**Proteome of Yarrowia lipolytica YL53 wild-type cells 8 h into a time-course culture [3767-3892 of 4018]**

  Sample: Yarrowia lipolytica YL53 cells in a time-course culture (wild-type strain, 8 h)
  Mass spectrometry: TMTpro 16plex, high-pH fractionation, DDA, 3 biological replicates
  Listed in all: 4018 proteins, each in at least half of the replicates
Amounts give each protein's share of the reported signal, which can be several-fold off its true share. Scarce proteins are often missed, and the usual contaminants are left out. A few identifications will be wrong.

| rank | id | protein name | abundance (ppm) | found in |
| --- | --- | --- | --- | --- |
| 3767 | YALI_CBS10739_D007650.1 | Note:Similar to SEA4 SEH-associated protein 4 (Saccharomyces cerevisiae (strain ATCC 204508 / S288c)) | 11 | 3/3 |
| 3768 | YALI_CBS10739_E009000.1 | Note:Protein of unknown function | 11 | 3/3 |
| 3769 | YALI_CBS10739_F006070.1 | Note:Similar to ADA2 Transcriptional adapter 2 (Candida albicans (strain SC5314 / ATCC MYA-2876)) | 11 | 3/3 |
| 3770 | YALI_CBS10739_C000420.1 | Note:Similar to SPBC3D6.12 Uncharacterized WD repeat-containing protein C3D6.12 (Schizosaccharomyces pombe (strain 972 / ATCC 24843)) | 11 | 3/3 |
| 3771 | YALI_CBS10739_E013360.1 | Note:Protein of unknown function | 11 | 2/3 |
| 3772 | YALI_CBS10739_F006910.1 | Note:Similar to XBP1 Transcriptional repressor XBP1 (Saccharomyces cerevisiae (strain ATCC 204508 / S288c)) | 11 | 2/3 |
| 3773 | YALI_CBS10739_E006760.1 | Note:Similar to YIA6 Mitochondrial nicotinamide adenine dinucleotide transporter 1 (Saccharomyces cerevisiae (strain ATCC 204508 / S288c)) | 11 | 3/3 |
| 3774 | YALI_CBS10739_F007440.1 | Note:Similar to YTP1 Protein YTP1 (Saccharomyces cerevisiae (strain ATCC 204508 / S288c)) | 11 | 2/3 |
| 3775 | YALI_CBS10739_C001610.1 | Note:Similar to SPT20 Transcription factor SPT20 (Candida albicans (strain SC5314 / ATCC MYA-2876)) | 11 | 3/3 |
| 3776 | YALI_CBS10739_E010250.1 | Note:Protein of unknown function | 11 | 3/3 |
| 3777 | YALI_CBS10739_D005080.1 | Note:Similar to CTR86 Ataxin-10 homolog (Eremothecium gossypii (strain ATCC 10895 / CBS 109.51 / FGSC 9923 / NRRL Y-1056)) | 11 | 3/3 |
| 3778 | YALI_CBS10739_E012350.1 | Note:Similar to ubc6 Ubiquitin-conjugating enzyme E2 6 (Schizosaccharomyces pombe (strain 972 / ATCC 24843)) | 11 | 3/3 |
| 3779 | YALI_CBS10739_E006050.1 | Note:Similar to abcA ABC multidrug transporter A-2 (Aspergillus fumigatus (strain ATCC MYA-4609 / CBS 101355 / FGSC A1100 / Af293)) | 11 | 3/3 |
| 3780 | LCL2 | Note:Similar to LCL2 Long chronological lifespan protein 2 (Yarrowia lipolytica (strain CLIB 122 / E 150)) | 11 | 2/3 |
| 3781 | YALI_CBS10739_B003620.1 | Note:Similar to YAK1 Dual specificity protein kinase YAK1 (Saccharomyces cerevisiae (strain ATCC 204508 / S288c)) | 11 | 3/3 |
| 3782 | YALI_CBS10739_F005580.1 | Note:Similar to XPR6 Dibasic-processing endoprotease (Yarrowia lipolytica (strain CLIB 122 / E 150)) | 11 | 3/3 |
| 3783 | YALI_CBS10739_F007210.1 | Note:Similar to dnaJ Chaperone protein DnaJ (Thermoplasma volcanium (strain ATCC 51530 / DSM 4299 / JCM 9571 / NBRC 15438 / GSS1)) | 11 | 3/3 |
| 3784 | MED6 | Note:Similar to MED6 Mediator of RNA polymerase II transcription subunit 6 (Yarrowia lipolytica (strain CLIB 122 / E 150)) | 11 | 3/3 |
| 3785 | YALI_CBS10739_E007610.1 | Note:Similar to skb1 Protein arginine N-methyltransferase skb1 (Schizosaccharomyces pombe (strain 972 / ATCC 24843)) | 11 | 3/3 |
| 3786 | YALI_CBS10739_B006180.1 | Note:Protein of unknown function | 11 | 3/3 |
| 3787 | YALI_CBS10739_B001360.1 | Note:Similar to cnd2 Condensin complex subunit 2 (Schizosaccharomyces pombe (strain 972 / ATCC 24843)) | 11 | 3/3 |
| 3788 | YALI_CBS10739_E016430.1 | Note:Protein of unknown function | 11 | 3/3 |
| 3789 | YALI_CBS10739_B004680.1 | Note:Similar to YND1 Golgi apyrase (Saccharomyces cerevisiae (strain ATCC 204508 / S288c)) | 11 | 3/3 |
| 3790 | YALI_CBS10739_D010060.1 | Note:Protein of unknown function | 11 | 3/3 |
| 3791 | YALI_CBS10739_A006450.1 | Note:Similar to Naaladl1 Aminopeptidase NAALADL1 (Rattus norvegicus) | 10 | 3/3 |
| 3792 | YALI_CBS10739_C011770.1 | Note:Similar to lsk1 CTD kinase subunit alpha (Schizosaccharomyces pombe (strain 972 / ATCC 24843)) | 10 | 3/3 |
| 3793 | YALI_CBS10739_E012230.1 | Note:Protein of unknown function | 10 | 3/3 |
| 3794 | YALI_CBS10739_D000200.1 | Note:Similar to SYF1 Pre-mRNA-splicing factor SYF1 (Yarrowia lipolytica (strain CLIB 122 / E 150)) | 10 | 3/3 |
| 3795 | YALI_CBS10739_E004830.1 | Note:Protein of unknown function | 10 | 3/3 |
| 3796 | SRB2 | Note:Similar to SRB2 Mediator of RNA polymerase II transcription subunit 20 (Yarrowia lipolytica (strain CLIB 122 / E 150)) | 10 | 3/3 |
| 3797 | YALI_CBS10739_A003930.1 | Note:Protein of unknown function | 10 | 3/3 |
| 3798 | YALI_CBS10739_F007800.1 | Note:Protein of unknown function | 10 | 3/3 |
| 3799 | YALI_CBS10739_F002580.1 | Note:Protein of unknown function | 10 | 3/3 |
| 3800 | YALI_CBS10739_D006700.1 | Note:Similar to SRX1 Sulfiredoxin (Saccharomyces cerevisiae (strain ATCC 204508 / S288c)) | 10 | 3/3 |
| 3801 | YALI_CBS10739_D006170.1 | Note:Similar to RAD50 DNA repair protein RAD50 (Saccharomyces cerevisiae (strain ATCC 204508 / S288c)) | 10 | 3/3 |
| 3802 | YALI_CBS10739_E000990.1 | Note:Similar to CMC1 COX assembly mitochondrial protein (Saccharomyces cerevisiae (strain YJM789)) | 10 | 3/3 |
| 3803 | YALI_CBS10739_E006680.1 | Note:Similar to GRC3 Polynucleotide 5'-hydroxyl-kinase GRC3 (Yarrowia lipolytica (strain CLIB 122 / E 150)) | 10 | 3/3 |
| 3804 | YALI_CBS10739_B001650.1 | Note:Similar to PPS1 Dual specificity protein phosphatase PPS1 (Saccharomyces cerevisiae (strain ATCC 204508 / S288c)) | 10 | 3/3 |
| 3805 | YALI_CBS10739_D002620.1 | Note:Protein of unknown function | 10 | 3/3 |
| 3806 | YALI_CBS10739_D011060.1 | Note:Protein of unknown function | 10 | 3/3 |
| 3807 | YALI_CBS10739_C011240.1 | Note:Similar to YBR241C Probable metabolite transport protein YBR241C (Saccharomyces cerevisiae (strain ATCC 204508 / S288c)) | 10 | 3/3 |
| 3808 | YALI_CBS10739_F009450.1 | Note:Protein of unknown function | 10 | 2/3 |
| 3809 | YALI_CBS10739_D004510.1 | Note:Similar to RRP42 Exosome complex component RRP42 (Saccharomyces cerevisiae (strain ATCC 204508 / S288c)) | 10 | 3/3 |
| 3810 | YALI_CBS10739_E010510.1 | Note:Similar to mrc1 Mediator of replication checkpoint protein 1 (Schizosaccharomyces pombe (strain 972 / ATCC 24843)) | 10 | 3/3 |
| 3811 | YALI_CBS10739_E002740.1 | Note:Similar to VPS62 Vacuolar protein sorting-associated protein 62 (Saccharomyces cerevisiae (strain ATCC 204508 / S288c)) | 10 | 3/3 |
| 3812 | YALI_CBS10739_C005790.1 | Note:Similar to YRB30 Ran-specific GTPase-activating protein 30 (Saccharomyces cerevisiae (strain ATCC 204508 / S288c)) | 10 | 3/3 |
| 3813 | YALI_CBS10739_A000630.1 | Note:Protein of unknown function | 9.9 | 3/3 |
| 3814 | YALI_CBS10739_F001340.1 | Note:Similar to SET3 SET domain-containing protein 3 (Saccharomyces cerevisiae (strain ATCC 204508 / S288c)) | 9.9 | 3/3 |
| 3815 | YALI_CBS10739_F009270.1 | Note:Similar to SPAC4G8.08 Uncharacterized mitochondrial carrier C4G8.08 (Schizosaccharomyces pombe (strain 972 / ATCC 24843)) | 9.9 | 3/3 |
| 3816 | YALI_CBS10739_F000840.1 | Note:Similar to PRP24 U4/U6 snRNA-associated-splicing factor PRP24 (Saccharomyces cerevisiae (strain ATCC 204508 / S288c)) | 9.9 | 3/3 |
| 3817 | znc1 | Note:Protein of unknown function | 9.9 | 3/3 |
| 3818 | YALI_CBS10739_C003430.1 | Note:Protein of unknown function | 9.8 | 3/3 |
| 3819 | YALI_CBS10739_D008870.1 | Note:Similar to Ash1l Histone-lysine N-methyltransferase ASH1L (Mus musculus) | 9.8 | 3/3 |
| 3820 | YALI_CBS10739_D011260.1 | Note:Similar to ROG1 Putative lipase ROG1 (Saccharomyces cerevisiae (strain ATCC 204508 / S288c)) | 9.8 | 3/3 |
| 3821 | YALI_CBS10739_C011710.1 | Note:Similar to trappc4 Trafficking protein particle complex subunit 4 (Dictyostelium discoideum) | 9.8 | 2/3 |
| 3822 | YALI_CBS10739_F001020.1 | Note:Protein of unknown function | 9.6 | 3/3 |
| 3823 | YALI_CBS10739_E002790.1 | Note:Similar to ERG8 Phosphomevalonate kinase (Candida albicans (strain SC5314 / ATCC MYA-2876)) | 9.6 | 3/3 |
| 3824 | YALI_CBS10739_E011010.1 | Note:Similar to YBR220C Uncharacterized membrane protein YBR220C (Saccharomyces cerevisiae (strain ATCC 204508 / S288c)) | 9.6 | 3/3 |
| 3825 | LEA1 | Note:Similar to LEA1 U2 small nuclear ribonucleoprotein A' (Yarrowia lipolytica (strain CLIB 122 / E 150)) | 9.5 | 3/3 |
| 3826 | TRM8 | Note:Similar to TRM8 tRNA (guanine-N(7)-)-methyltransferase (Yarrowia lipolytica (strain CLIB 122 / E 150)) | 9.5 | 3/3 |
| 3827 | YALI_CBS10739_F005770.1 | Note:Similar to MST11 Mitogen-activated protein kinase kinae kinase MST11 (Pyricularia oryzae (strain 70-15 / ATCC MYA-4617 / FGSC 8958)) | 9.5 | 2/3 |
| 3828 | YALI_CBS10739_E016440.1 | Note:Protein of unknown function | 9.5 | 3/3 |
| 3829 | TIM22 | Note:Similar to TIM22 Mitochondrial import inner membrane translocase subunit TIM22 (Yarrowia lipolytica (strain CLIB 122 / E 150)) | 9.4 | 3/3 |
| 3830 | YALI_CBS10739_E009170.1 | Note:Protein of unknown function | 9.4 | 3/3 |
| 3831 | YALI_CBS10739_E010410.1 | Note:Protein of unknown function | 9.4 | 3/3 |
| 3832 | YALI_CBS10739_A003510.1 | Note:Protein of unknown function | 9.3 | 3/3 |
| 3833 | YALI_CBS10739_E012380.1 | Note:Similar to GUP1 Membrane-bound O-acyltransferase GUP1 (Candida tropicalis) | 9.3 | 3/3 |
| 3834 | YALI_CBS10739_E012530.1 | Note:Similar to PRKRIP1 PRKR-interacting protein 1 (Homo sapiens) | 9.2 | 3/3 |
| 3835 | YALI_CBS10739_C008360.1 | Note:Similar to MRE11 Double-strand break repair protein MRE11 (Chaetomium thermophilum (strain DSM 1495 / CBS 144.50 / IMI 039719)) | 9.2 | 3/3 |
| 3836 | YALI_CBS10739_E008060.1 | Note:Similar to YCR061W Uncharacterized membrane protein YCR061W (Saccharomyces cerevisiae (strain ATCC 204508 / S288c)) | 9.1 | 3/3 |
| 3837 | LSM8 | Note:Similar to LSM8 U6 snRNA-associated Sm-like protein LSm8 (Bos taurus) | 9 | 3/3 |
| 3838 | YALI_CBS10739_C003740.1 | Note:Protein of unknown function | 9 | 3/3 |
| 3839 | YALI_CBS10739_F000160.1 | Note:Similar to SPAC4G8.08 Uncharacterized mitochondrial carrier C4G8.08 (Schizosaccharomyces pombe (strain 972 / ATCC 24843)) | 8.9 | 2/3 |
| 3840 | YALI_CBS10739_E008680.1 | Note:Similar to SLD Delta 8-(E)-sphingolipid desaturase (Kluyveromyces lactis (strain ATCC 8585 / CBS 2359 / DSM 70799 / NBRC 1267 / NRRL Y-1140 / WM37)) | 8.8 | 3/3 |
| 3841 | YALI_CBS10739_B004400.1 | Note:Protein of unknown function | 8.8 | 3/3 |
| 3842 | YALI_CBS10739_B000510.1 | Note:Similar to HGT1 High-affinity glucose transporter (Kluyveromyces lactis (strain ATCC 8585 / CBS 2359 / DSM 70799 / NBRC 1267 / NRRL Y-1140 / WM37)) | 8.8 | 3/3 |
| 3843 | YALI_CBS10739_F008440.1 | Note:Protein of unknown function | 8.8 | 3/3 |
| 3844 | YALI_CBS10739_D007410.1 | Note:Similar to MOD5 tRNA dimethylallyltransferase (Saccharomyces cerevisiae (strain ATCC 204508 / S288c)) | 8.8 | 3/3 |
| 3845 | YALI_CBS10739_A001460.1 | Note:Protein of unknown function | 8.8 | 3/3 |
| 3846 | YAS2 | Note:Protein of unknown function | 8.8 | 3/3 |
| 3847 | YALI_CBS10739_E005540.1 | Note:Similar to notR' ATP-dependent kinase-like protein notR' (Aspergillus versicolor) | 8.8 | 3/3 |
| 3848 | YALI_CBS10739_B004060.1 | Note:Similar to YCF1 Metal resistance protein YCF1 (Saccharomyces cerevisiae (strain ATCC 204508 / S288c)) | 8.8 | 3/3 |
| 3849 | YALI_CBS10739_E004960.1 | Note:Similar to 4CL1 4-coumarate-CoA ligase 1 (Narcissus pseudonarcissus) | 8.7 | 2/3 |
| 3850 | YALI_CBS10739_C007570.1 | Note:Similar to EPL1 Enhancer of polycomb-like protein 1 (Yarrowia lipolytica (strain CLIB 122 / E 150)) | 8.6 | 3/3 |
| 3851 | YALI_CBS10739_C008370.1 | Note:Protein of unknown function | 8.6 | 3/3 |
| 3852 | YALI_CBS10739_E007490.2 | Note:Protein of unknown function | 8.6 | 3/3 |
| 3853 | YALI_CBS10739_D006960.1 | Note:Protein of unknown function | 8.5 | 3/3 |
| 3854 | PEX17 | Note:Similar to PEX17 Peroxisomal membrane protein PEX17 (Yarrowia lipolytica (strain CLIB 122 / E 150)) | 8.5 | 3/3 |
| 3855 | YALI_CBS10739_E007930.1 | Note:Similar to dnaJ Chaperone protein DnaJ (Leptospira borgpetersenii serovar Hardjo-bovis (strain JB197)) | 8.4 | 3/3 |
| 3856 | YALI_CBS10739_E005670.1 | Note:Similar to lsc1 CTD kinase subunit beta (Schizosaccharomyces pombe (strain 972 / ATCC 24843)) | 8.4 | 3/3 |
| 3857 | YALI_CBS10739_D001650.1 | Note:Protein of unknown function | 8.4 | 3/3 |
| 3858 | YALI_CBS10739_C005250.1 | Note:Similar to CAALFM_C210720CA Probable magnesium transporter (Candida albicans (strain SC5314 / ATCC MYA-2876)) | 8.4 | 3/3 |
| 3859 | YALI_CBS10739_E002610.16 | Note:Protein of unknown function | 8.4 | 3/3 |
| 3860 | YALI_CBS10739_D007160.1 | Note:Protein of unknown function | 8.3 | 3/3 |
| 3861 | YALI_CBS10739_E012260.1 | Note:Protein of unknown function | 8.3 | 3/3 |
| 3862 | YALI_CBS10739_E013390.1 | Note:Similar to set11 Ribosomal lysine N-methyltransferase set11 (Schizosaccharomyces pombe (strain 972 / ATCC 24843)) | 8.2 | 3/3 |
| 3863 | YALI_CBS10739_E016210.1 | Note:Protein of unknown function | 8.2 | 3/3 |
| 3864 | YALI_CBS10739_F006430.1 | Note:Similar to SPAC644.13c Protein YIP4 (Schizosaccharomyces pombe (strain 972 / ATCC 24843)) | 8.2 | 3/3 |
| 3865 | YALI_CBS10739_B000410.1 | Note:Similar to PWP2 Periodic tryptophan protein 2 (Saccharomyces cerevisiae (strain ATCC 204508 / S288c)) | 8.2 | 3/3 |
| 3866 | YALI_CBS10739_E017280.1 | Note:Protein of unknown function | 8.2 | 3/3 |
| 3867 | YALI_CBS10739_C000740.1 | Note:Similar to KRE6 Beta-glucan synthesis-associated protein KRE6 (Saccharomyces cerevisiae (strain ATCC 204508 / S288c)) | 8.2 | 3/3 |
| 3868 | YALI_CBS10739_E014850.1 | Note:Protein of unknown function | 8.2 | 3/3 |
| 3869 | YALI_CBS10739_D008490.1 | Note:Similar to CWC22 Pre-mRNA-splicing factor CWC22 (Yarrowia lipolytica (strain CLIB 122 / E 150)) | 8.1 | 3/3 |
| 3870 | YALI_CBS10739_E012200.1 | Note:Similar to APS3 Clathrin-associated protein AP-3 complex component APS3 (Candida albicans (strain SC5314 / ATCC MYA-2876)) | 8.1 | 2/3 |
| 3871 | YALI_CBS10739_D002020.1 | Note:Similar to SEF1 Putative transcription factor SEF1 (Eremothecium gossypii (strain ATCC 10895 / CBS 109.51 / FGSC 9923 / NRRL Y-1056)) | 8.1 | 3/3 |
| 3872 | YALI_CBS10739_A000770.1 | Note:Protein of unknown function | 8.1 | 3/3 |
| 3873 | YALI_CBS10739_B001780.1 | Note:Similar to ATG11 Autophagy-related protein 11 (Yarrowia lipolytica (strain CLIB 122 / E 150)) | 8.1 | 3/3 |
| 3874 | YALI_CBS10739_B002900.1 | Note:Protein of unknown function | 8 | 3/3 |
| 3875 | YALI_CBS10739_D008000.1 | Note:Similar to PTR_C Peptide transporter PTR_C (Candidozyma auris) | 8 | 3/3 |
| 3876 | YALI_CBS10739_D000340.1 | Note:Similar to dsc2 DSC E3 ubiquitin ligase complex subunit 2 (Schizosaccharomyces pombe (strain 972 / ATCC 24843)) | 8 | 3/3 |
| 3877 | YALI_CBS10739_D000370.1 | Note:Similar to YBR096W Probable thioesterase YBR096W (Saccharomyces cerevisiae (strain ATCC 204508 / S288c)) | 8 | 3/3 |
| 3878 | YALI_CBS10739_B000420.1 | Note:Similar to mtrfr Mitochondrial translation release factor in rescue (Danio rerio) | 7.9 | 3/3 |
| 3879 | YALI_CBS10739_E002210.1 | Note:Protein of unknown function | 7.9 | 3/3 |
| 3880 | YALI_CBS10739_D005060.1 | Note:Protein of unknown function | 7.8 | 3/3 |
| 3881 | YALI_CBS10739_A002550.1 | Note:Similar to YNL234W Uncharacterized globin-like protein YNL234W (Saccharomyces cerevisiae (strain ATCC 204508 / S288c)) | 7.8 | 3/3 |
| 3882 | YALI_CBS10739_E016570.1 | Note:Protein of unknown function | 7.8 | 3/3 |
| 3883 | YALI_CBS10739_E006270.1 | Note:Protein of unknown function | 7.7 | 3/3 |
| 3884 | YALI_CBS10739_E010870.1 | Note:Protein of unknown function | 7.7 | 3/3 |
| 3885 | YALI_CBS10739_E012870.1 | Note:Similar to SPCC4G3.12c Uncharacterized RING finger protein C4G3.12c (Schizosaccharomyces pombe (strain 972 / ATCC 24843)) | 7.7 | 3/3 |
| 3886 | YALI_CBS10739_F009320.1 | Note:Protein of unknown function | 7.7 | 3/3 |
| 3887 | YALI_CBS10739_F005240.1 | Note:Similar to CLPP2 ATP-dependent Clp protease proteolytic subunit 2, mitochondrial (Arabidopsis thaliana) | 7.6 | 3/3 |
| 3888 | YALI_CBS10739_E016760.1 | Note:Protein of unknown function | 7.6 | 2/3 |
| 3889 | YALI_CBS10739_A002180.1 | Note:Similar to CCL1 Cyclin CCL1 (Saccharomyces cerevisiae (strain ATCC 204508 / S288c)) | 7.6 | 3/3 |
| 3890 | YALI_CBS10739_E007170.1 | Note:Similar to bioF 8-amino-7-oxononanoate synthase (Emericella nidulans (strain FGSC A4 / ATCC 38163 / CBS 112.46 / NRRL 194 / M139)) | 7.5 | 2/3 |
| 3891 | YALI_CBS10739_D003670.1 | Note:Similar to sgkB Sphingosine kinase B (Dictyostelium discoideum) | 7.5 | 2/3 |
| 3892 | YALI_CBS10739_B004190.1 | Note:Similar to MSC2 Probable zinc transporter MSC2 (Saccharomyces cerevisiae (strain ATCC 204508 / S288c)) | 7.5 | 2/3 |